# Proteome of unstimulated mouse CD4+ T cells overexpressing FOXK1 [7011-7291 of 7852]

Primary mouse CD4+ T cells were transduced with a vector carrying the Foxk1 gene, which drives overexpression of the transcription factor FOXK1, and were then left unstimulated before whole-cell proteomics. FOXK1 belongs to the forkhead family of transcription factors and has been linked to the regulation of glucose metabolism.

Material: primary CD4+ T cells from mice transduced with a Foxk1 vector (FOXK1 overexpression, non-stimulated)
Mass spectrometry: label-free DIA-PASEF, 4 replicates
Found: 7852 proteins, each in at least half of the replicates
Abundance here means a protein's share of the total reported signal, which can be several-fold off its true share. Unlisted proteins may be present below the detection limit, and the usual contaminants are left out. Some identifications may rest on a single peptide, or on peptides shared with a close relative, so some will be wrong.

rank,gene name,accession,share (ppm),found in
7011,Dnlz,Q9D113,5.2,3/4
7012,Cdt1,Q8R4E9,5.2,4/4
7013,Klf16,P58334,5.2,4/4
7014,Pcgf2,P23798,5.2,2/4
7015,Phf11b,B4XVQ1,5.2,4/4
7016,Cd93,O89103,5.2,4/4
7017,Optn,Q8K3K8,5.2,4/4
7018,Lsm10,Q8QZX5,5.2,3/4
7019,Wdcp,Q6NV72,5.2,4/4
7020,Pank3,Q8R2W9,5.2,4/4
7021,Ptcd1,Q8C2E4,5.2,4/4
7022,Ankib1,Q6ZPS6,5.2,4/4
7023,Mrm2,Q9CPY0,5.2,3/4
7024,Tpk1,Q9R0M5,5.2,4/4
7025,4930523C07Rik,E9Q2T4,5.2,4/4
7026,Mindy1,Q76LS9,5.2,4/4
7027,Mtrf1,Q8K126,5.2,4/4
7028,Rgp1,Q8BHT7,5.2,3/4
7029,Ap5b1,Q3TAP4,5.2,4/4
7030,Antxr2,Q6DFX2,5.2,4/4
7031,St6galnac4,Q9R2B6,5.1,4/4
7032,Snapc1,Q8K0S9,5.1,4/4
7033,Tstd2,Q3U269,5.1,4/4
7034,Lysmd1,Q9D0E3,5.1,4/4
7035,Exoc6b,A6H5Z3,5.1,4/4
7036,Bltp2,Q5SYL3,5.1,4/4
7037,Ccny,Q8BGU5,5.1,4/4
7038,Dapk3,O54784,5.1,4/4
7039,Il27ra,O70394,5.1,4/4
7040,Foxn3,Q499D0,5.1,4/4
7041,Tbc1d20,Q9D9I4,5.1,4/4
7042,Pias3,O54714,5.1,4/4
7043,BC004004,A0A3Q4L309,5.1,3/4
7044,Dtx2,Q8R3P2,5.1,4/4
7045,Axin1,O35625,5.1,4/4
7046,Shq1,Q7TMX5,5.1,4/4
7047,Bora,Q8BS90,5.1,4/4
7048,Atg2a,Q6P4T0,5.1,4/4
7049,Aff4,Q9ESC8,5.1,4/4
7050,Sirt3,Q8R104,5.1,3/4
7051,Zbtb17,Q60821,5.1,4/4
7052,Mocs2,F6ZGI7,5,4/4
7053,Mknk2,Q8CDB0,5,4/4
7054,Nprl3,Q8VIJ8,5,4/4
7055,Bltp1,A2AAE1,5,4/4
7056,Adprm,Q99KS6,5,4/4
7057,Rad51b,O35719,5,4/4
7058,Q9D9H8,Q9D9H8,5,4/4
7059,Cmc4,Q61908,5,3/4
7060,Ric1,Q69ZJ7,5,4/4
7061,Dmac2l,Q9CRA7,5,4/4
7062,A630001G21Rik,Q3UTB2,5,4/4
7063,Il6st,Q00560,5,4/4
7064,Penk,P22005,5,3/4
7065,Utp14b,Q6EJB6,5,4/4
7066,Slc2a6,Q3UDF0,5,4/4
7067,Fbxo30,Q8BJL1,5,4/4
7068,Rtel1,Q0VGM9,4.9,4/4
7069,Dipk1a,Q9D6I7,4.9,4/4
7070,Inppl1,Q6P549,4.9,4/4
7071,Tnfrsf8,Q60846,4.9,4/4
7072,Prelid2,Q0VBB0,4.9,4/4
7073,F830016B08Rik,G3UWE2,4.9,4/4
7074,Tmem68,Q9D850,4.9,4/4
7075,Ghdc,Q99J23,4.9,4/4
7076,D17h6s53e,Q9Z1R4,4.9,4/4
7077,Heatr5a,Q5PRF0,4.9,4/4
7078,Esrrb,Q61539,4.9,3/4
7079,Abcg2,Q7TMS5,4.9,4/4
7080,Myadm,O35682,4.9,4/4
7081,Lilrb4a,Q64281,4.9,3/4
7082,Hide1,Q75VT8,4.9,4/4
7083,Itih5,Q8BJD1,4.9,4/4
7084,Nudt8,Q9CR24,4.8,4/4
7085,Prkcg,P63318,4.8,4/4
7086,Cd38,P56528,4.8,4/4
7087,Spata6,Q3U6K5,4.8,4/4
7088,Crem,D3Z7M6,4.8,4/4
7089,Atf6b,O35451,4.8,4/4
7090,Ggt7,Q99JP7,4.8,4/4
7091,Atp8b2,P98199,4.8,4/4
7092,Fam53b,Q8BGR5,4.8,4/4
7093,Ifnar2,O35664,4.8,4/4
7094,Tmem134,Q8R0J4,4.8,4/4
7095,Klhl11,Q8CE33,4.8,4/4
7096,Cd74,P04441,4.8,3/4
7097,Parvb,Q9ES46,4.8,3/4
7098,Kcna3,P16390,4.8,3/4
7099,Limk1,P53668,4.8,4/4
7100,Kdm6b,Q5NCY0,4.8,4/4
7101,Ccr8,P56484,4.8,3/4
7102,Bag3,Q9JLV1,4.8,4/4
7103,Chst14,Q80V53,4.8,3/4
7104,Zfp456,B2RUK9,4.8,4/4
7105,Mttp,O08601,4.8,4/4
7106,Alkbh1,P0CB42,4.8,4/4
7107,Myo19,Q5SV80,4.8,4/4
7108,Znf277,E9Q6D6,4.7,4/4
7109,Il7r,P16872,4.7,4/4
7110,Smpdl3b,P58242,4.7,4/4
7111,Zfp444,Q3TDV8,4.7,4/4
7112,Tet2,Q4JK59,4.7,4/4
7113,Ankrd40,Q5SUE8,4.7,4/4
7114,Prxl2b,Q9DB60,4.7,3/4
7115,Pafah2,Q8VDG7,4.7,4/4
7116,Ak1,Q9R0Y5,4.7,2/4
7117,Trgv2,A2J008,4.7,4/4
7118,Zbtb40,Q6PCS8,4.7,4/4
7119,Rest,Q8VIG1,4.7,4/4
7120,Mtfr1,Q99MB2,4.7,4/4
7121,Wasl,Q91YD9,4.7,4/4
7122,Dnajb5,O89114,4.7,4/4
7123,Nlk,O54949,4.7,3/4
7124,Igf1,P05017,4.7,4/4
7125,Usp45,Q8K387,4.6,4/4
7126,Tnfsf8,P32972,4.6,4/4
7127,Ppm1k,Q8BXN7,4.6,3/4
7128,C2cd2l,Q80X80,4.6,4/4
7129,Zfp7,Q3TFZ4,4.6,4/4
7130,Oip5,A2AQ14,4.6,4/4
7131,Vamp2,P63044,4.6,3/4
7132,Cd83,O88324,4.6,3/4
7133,Ngrn,Q99KS2,4.6,4/4
7134,Trpc4ap,Q9JLV2,4.6,4/4
7135,Q149G0,Q149G0,4.6,4/4
7136,Smap,Q9R0P4,4.6,4/4
7137,Zcchc2,Q69ZB8,4.6,4/4
7138,B3galt4,Q9Z0F0,4.6,4/4
7139,Dolpp1,Q9JMF7,4.6,4/4
7140,Pik3r5,Q5SW28,4.6,4/4
7141,Mtfmt,Q9D799,4.6,4/4
7142,Dgke,Q9R1C6,4.6,4/4
7143,Znf513,Q6PD29,4.6,4/4
7144,Tnfrsf14,A0A1W2P7D5,4.6,4/4
7145,Slc43a1,Q8BSM7,4.6,2/4
7146,Slc23a2,Q9EPR4,4.6,4/4
7147,Ifitm1,Q9D103,4.5,3/4
7148,Abl2,F8VQH0,4.5,4/4
7149,Fbxo33,Q8VE08,4.5,4/4
7150,Pomk,Q3TUA9,4.5,4/4
7151,Sprtn,G3X912,4.5,4/4
7152,Hpdl,Q8K248,4.5,4/4
7153,Ccdc14,Q8K2J4,4.5,3/4
7154,Irak2,Q8CFA1,4.5,4/4
7155,Rnf149,Q3U2C5,4.5,4/4
7156,Pnpla2,Q8BJ56,4.5,4/4
7157,Q8C3W1,Q8C3W1,4.5,4/4
7158,Calcrl,Q9R1W5,4.5,4/4
7159,Oxr1,Q4KMM3,4.5,4/4
7160,Sh3rf1,Q69ZI1,4.5,4/4
7161,Tmem161b,Q8C2L6,4.5,4/4
7162,Rbis,Q0VG62,4.5,4/4
7163,Depdc5,P61460,4.5,4/4
7164,Lrp10,Q7TQH7,4.5,4/4
7165,Klhdc2,Q4G5Y1,4.5,4/4
7166,Ppp1r16b,Q8VHQ3,4.5,3/4
7167,Znf526,Q8BI66,4.4,4/4
7168,Specc1l,Q2KN98,4.4,4/4
7169,B9d2,Q3UK10,4.4,4/4
7170,Rreb1,Q3UH06,4.4,4/4
7171,Rex1bd,Q9CYZ6,4.4,4/4
7172,Herc6,F2Z461,4.4,2/4
7173,H1f10,Q80ZM5,4.4,4/4
7174,Aifm2,Q8BUE4,4.4,4/4
7175,Tob2,Q9JM55,4.4,3/4
7176,Oma1,Q9D8H7,4.4,4/4
7177,Trappc14,Q3UTZ3,4.4,4/4
7178,Rpe,Q8VEE0,4.4,4/4
7179,Rufy2,Q8R4C2,4.4,2/4
7180,Bltp3b,A2RSJ4,4.4,4/4
7181,Tysnd1,Q9DBA6,4.3,4/4
7182,Alg13,Q9D8C3,4.3,4/4
7183,Nefh,P19246,4.3,4/4
7184,Sufu,Q9Z0P7,4.3,4/4
7185,Tmem256,Q5F285,4.3,4/4
7186,Cramp1,Q6PG95,4.3,4/4
7187,Pdss2,Q33DR3,4.3,4/4
7188,Lats1,Q8BYR2,4.3,4/4
7189,Plxdc2,Q9DC11,4.3,4/4
7190,Dtwd1,Q9D8U7,4.3,4/4
7191,Tmed1,Q3V009,4.3,4/4
7192,C2cd2,E9Q3C1,4.3,3/4
7193,Maco1,Q7TQE6,4.3,4/4
7194,Txndc11,Q8K2W3,4.3,4/4
7195,Golga1,Q9CW79,4.3,4/4
7196,Idnk,Q8R0J8,4.3,4/4
7197,Prodh,Q9WU79,4.3,4/4
7198,Jarid2,Q62315,4.3,4/4
7199,Ptgfrn,Q9WV91,4.3,4/4
7200,Fbh1,Q8K2I9,4.3,4/4
7201,Q9CRW3,Q9CRW3,4.2,4/4
7202,Fam234b,Q8BYI8,4.2,4/4
7203,Kdelr1,Q99JH8,4.2,4/4
7204,Ccdc15,Q8C9M2,4.2,4/4
7205,Dgkh,D3YXJ0,4.2,3/4
7206,Egr2,P08152,4.2,3/4
7207,Sorbs1,A0A286YCI8,4.2,4/4
7208,Arf2,Q8BSL7,4.2,4/4
7209,Nudt18,Q3U2V3,4.2,4/4
7210,Arhgap21,Q6DFV3,4.2,4/4
7211,Aldh5a1,Q8BWF0,4.2,3/4
7212,Ap5m1,Q8BJ63,4.2,4/4
7213,Maml2,F6U238,4.2,4/4
7214,Dennd5a,Q6PAL8,4.2,4/4
7215,Klhl7,Q8BUL5,4.2,4/4
7216,Fchsd2,Q3USJ8,4.2,4/4
7217,Mprip,Q5SWZ5,4.2,4/4
7218,Eeig2,Q8BQS4,4.2,4/4
7219,Cdc7,Q9Z0H0,4.2,4/4
7220,Fan1,Q69ZT1,4.2,4/4
7221,Depdc1b,Q8BH88,4.1,4/4
7222,Dpy19l4,A2AJQ3,4.1,3/4
7223,Camkmt,Q3U2J5,4.1,4/4
7224,Ccl1,P10146,4.1,2/4
7225,Znf672,Q99LH4,4.1,2/4
7226,Bcl3,Q9Z2F6,4.1,4/4
7227,Slc16a10,Q3U9N9,4.1,4/4
7228,Dnajb8,A0A0N4SVT8,4.1,4/4
7229,Lpin1,Q91ZP3,4.1,4/4
7230,Crls1,Q80ZM8,4.1,4/4
7231,Cbx2,P30658,4.1,4/4
7232,Trub2,Q91WG3,4.1,4/4
7233,Sesn2,P58043,4.1,4/4
7234,Sdccag8,Q80UF4,4.1,3/4
7235,Btbd9,Q8C726,4.1,4/4
7236,Fam168b,Q80XQ8,4.1,4/4
7237,Myo1e,E9Q634,4.1,4/4
7238,Fbxo9,Q8BK06,4.1,4/4
7239,Pigm,Q8C2R7,4,4/4
7240,Znf691,Q3TDE8,4,4/4
7241,Mt3,P28184,4,4/4
7242,Nfkbid,A0A217FL61,4,4/4
7243,Cox19,Q8K0C8,4,4/4
7244,Cpeb4,Q7TN98,4,4/4
7245,Tor4a,Q8BH02,4,4/4
7246,Cluap1,Q8R3P7,4,4/4
7247,Sec22a,Q8BH47,4,3/4
7248,Gpr183,Q3U6B2,4,4/4
7249,Abhd13,Q80UX8,4,4/4
7250,Alkbh7,Q9D6Z0,4,4/4
7251,Nbr1,P97432,4,4/4
7252,Polg,P54099,4,4/4
7253,Chchd5,Q9CQP3,4,4/4
7254,Snx30,Q8CE50,3.9,3/4
7255,H2-T24,F8VQG4,3.9,4/4
7256,Pomp,Q9CQT5,3.9,3/4
7257,Rnf26,Q8BUH7,3.9,4/4
7258,Ccne2,Q9Z238,3.9,3/4
7259,Foxred2,Q3USW5,3.9,4/4
7260,Zfp275,G3X904,3.9,4/4
7261,Gpank1,Q61858,3.9,4/4
7262,Sbno2,Q7TNB8,3.9,4/4
7263,Nipa2,Q9JJC8,3.9,4/4
7264,Ift20,Q61025,3.9,4/4
7265,Ppcdc,Q8BZB2,3.9,4/4
7266,Slc38a2,Q8CFE6,3.9,4/4
7267,Lancl3,Q8CD19,3.9,4/4
7268,Hinfp,Q8K1K9,3.9,4/4
7269,Ttc7b,E9Q6P5,3.9,4/4
7270,Wee1,P47810,3.9,4/4
7271,Q5EBG8,Q5EBG8,3.8,4/4
7272,Xndc1,F8VQM8,3.8,4/4
7273,Stom,P54116,3.8,4/4
7274,Hist1h2bp,Q8CGP2,3.8,3/4
7275,Bin3,Q9JI08,3.8,3/4
7276,Usp46,P62069,3.8,4/4
7277,Rnf34,Q99KR6,3.8,4/4
7278,Armcx3,Q8BHS6,3.8,4/4
7279,Tbc1d2,B1AVH7,3.8,4/4
7280,Tnks1bp1,P58871,3.8,4/4
7281,Stk25,Q9Z2W1,3.8,4/4
7282,Cpd,O89001,3.8,3/4
7283,Fbxl17,Q9QZN1,3.8,4/4
7284,Tmem243,A0A0G2JEH3,3.8,4/4
7285,A630089N07Rik,A0A338P6Q3,3.8,4/4
7286,Ajuba,Q91XC0,3.8,2/4
7287,Naaa,Q9D7V9,3.8,4/4
7288,Tfcp2,Q9ERA0,3.7,4/4
7289,Tp53bp2,Q8CG79,3.7,4/4
7290,Rsrp1,Q3UC65,3.7,3/4
7291,Usp33,Q8R5K2,3.7,4/4